## Parvalbumin 6 (pvalb6) in Danio rerio

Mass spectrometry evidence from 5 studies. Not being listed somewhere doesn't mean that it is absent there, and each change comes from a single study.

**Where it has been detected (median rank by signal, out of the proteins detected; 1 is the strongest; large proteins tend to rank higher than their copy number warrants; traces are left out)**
sperm	rank 170 of 4700 (1 study)
medulla oblongata	rank 190 of 580 (1 study)
testis	rank 450 of 1100 (1 study)
eye	rank 980 of 2700 (1 study)
larval trunk	rank 3700 of 5700 (1 study)